Cytochrome c oxidase assembly factor 5 (Coa5) in Mus musculus

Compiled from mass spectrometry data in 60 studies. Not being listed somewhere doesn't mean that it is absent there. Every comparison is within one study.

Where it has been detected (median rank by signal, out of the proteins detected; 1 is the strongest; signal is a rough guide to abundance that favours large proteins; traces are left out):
intestinal crypts: no. 1300 of 4100 (1 study)
BV-2 cells: no. 2900 of 8100 (1 study)
kidney glomerulus: no. 3300 of 8800 (1 study)
brown adipose tissue: no. 2600 of 5300 (4 studies, 2300 to 3900)
intestinal epithelial cells: no. 3300 of 7300 (1 study)
intestine: no. 3400 of 7800 (2 studies, 2500 to 4300)
skeletal muscle: no. 3200 of 6500 (3 studies, 3200 to 4000)
heart: no. 2800 of 4700 (9 studies, middle half 2200 to 3000)
right ventricle: no. 2900 of 4900 (1 study)
heart left ventricle: no. 2700 of 3900 (2 studies, 2000 to 3500)
diaphragm: no. 3500 of 6100 (1 study)
liver: no. 3700 of 6700 (10 studies, middle half 2800 to 4600)
colon epithelial cells: no. 3500 of 5800 (2 studies, 2500 to 4500)
left ventricle: no. 3200 of 4900 (3 studies, 2800 to 3700)
colon: no. 4500 of 9400 (2 studies, 3700 to 5300)
pluripotent stem cells: no. 4200 of 7000 (1 study)
cardiac outflow tract: no. 4000 of 6200 (1 study)
MIN6 cells: no. 4700 of 8300 (1 study)
IMG microglial cells: no. 4800 of 8300 (1 study)
cultured microglia: no. 4500 of 7000 (1 study)
blood progenitor cells: no. 5100 of 8300 (1 study)
embryonic fibroblasts: no. 5400 of 8300 (2 studies, 4700 to 6200)
kidney: no. 5300 of 7900 (3 studies, 3600 to 5700)
somites: no. 5400 of 7800 (1 study)
striatum: no. 5900 of 8800 (1 study)

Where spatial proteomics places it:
mitochondrion: E14TG2a cells

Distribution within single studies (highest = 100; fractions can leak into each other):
BV-2 cells 100, cultured microglia 47, microglia 18

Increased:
primary B cells from mouse lymph nodes, activated in culture | LPS + IL-4 stimulation vs naive | quantified only in LPS + IL-4 (n=3)
primary B cells from mouse lymph nodes | activated vs naive | 5.5× (n=3)
CD19+ B cells sorted from lymph nodes of adult C57BL/6 mice | LPS and IL-4 (24 h) vs naive | 4.7× (n=3)
bone marrow-derived macrophages differentiated in vitro with M-CSF from C57BL/6J mice | LPS (10 ng/ml, 24 h) vs untreated | 2.4× (n=4)
crude mitochondrial fraction from brown adipose tissue of adult mice | cold (6 °C) for 7 days vs thermoneutrality (30 °C) | quantified only in cold 7 d (n=3)
kidney of C57BL/6J mice | 4 weeks vs 1 week of age | 1.9× (n=10)
liver of male C57BL/6J mice | cold (5 °C) vs thermoneutral (30 °C), 3 weeks | 1.8× (n=8)
liver of adult male C57BL/6J mice | Lrrc58 knockdown vs scramble shRNA | 1.3× (n=7)
macrophages differentiated in culture from mouse Hoxb8 progenitors with M-CSF | LPS (100 ng/ml, 24 h) vs untrained | 1.9× (n=4)
macrophages differentiated in culture from mouse Hoxb8 progenitors with M-CSF | poly(I:C) (10 µg/ml, 24 h) vs untrained | 2.2× (n=4)
mouse EO771.ML1 mammary tumour cells | tetrathiomolybdate (48 h) vs untreated | 1.5×
right ventricle of mice | Pkp2 conditional knockout vs control | 1.8× (n=5)
sorted male germ cells from mouse testis | zygotene vs leptotene spermatocytes | 2× (n=3)
striatum of 30-week-old male mice | PolgA mtDNA mutator vs wild type, both sedentary | 1.4× (n=4)
subcutaneous white adipose tissue of male C57BL/6J mice | cold (5 °C) vs thermoneutral (30 °C), 3 weeks | 6× (n=5)

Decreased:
primary B cells from mouse lymph nodes | MYCi361 vs untreated, both activated | 2.6× (n=3)
bone marrow-derived macrophages differentiated in vitro with M-CSF from C57BL/6J mice | LPS plus dexamethasone vs LPS alone (24 h) | 2.4× (n=4)
mouse embryonic fibroblasts and early iPSC colonies during reprogramming with Yamanaka factors | day 3 vs day 0 of reprogramming, wild-type | 2.1× (n=3)
mouse embryonic fibroblasts and early iPSC colonies during reprogramming with Yamanaka factors | day 3 vs day 0 of reprogramming, CYLD-deficient | 1.9× (n=3)
mouse embryonic fibroblasts with wild-type eIF2α (S/S) | 200 nM halofuginone (5 h) vs untreated, in eIF2α S/S cells | 1.4× (n=2)
mouse embryonic fibroblasts with non-phosphorylatable eIF2α (S51A, A/A) | 200 nM halofuginone (5 h) vs untreated, in eIF2α A/A cells | 1.4× (n=2)
mouse E14Tg2a embryonic stem cells | epiblast-like stem cells (72 h) vs 2iL ground state | quantified only in 2iL ground state (n=3)
mouse E14Tg2a embryonic stem cells | 2iL to serum/LIF for 7 days vs 2iL | quantified only in 2iL ground state (n=3)
kidney of male mice | ischemia-reperfusion injury vs sham, both on methionine-deprived diet | 3.2× (n=3)
mitochondria isolated from liver of adult C3H/HeJ mice | DEN-induced tumor vs saline-treated liver | 7.4× (n=8)
mitochondria isolated from liver of adult C3H/HeJ mice | DEN-induced tumor vs nontumor tissue of DEN-treated mice | 8× (n=9)
ultrapure mitochondria isolated from liver of adult male C57BL/6N mice on a chow diet | IMT vs vehicle, both on a chow diet | 4.2× (n=3)
ultrapure mitochondria isolated from liver of adult male C57BL/6N mice on a high-fat diet | IMT vs vehicle, both on a high-fat diet | 3.2× (n=3)
liver of C57BL/6J mice | 4 weeks vs 1 week of age | 1.5× (n=10)
skeletal muscle of C57BL/6N mice | CAG-TFAM overexpression vs control | 2.9× (n=4)
sorted male germ cells from mouse testis | early pachytene vs zygotene spermatocytes | 1.6× (n=3)
sorted male germ cells from mouse testis | early diplotene vs late pachytene spermatocytes | 2.6× (n=3)
spleen of C57BL/6J mice | 4 weeks vs 1 week of age | 1.7× (n=10)
murine T cells | hypoxia vs normoxia, wild type | 2× (n=4)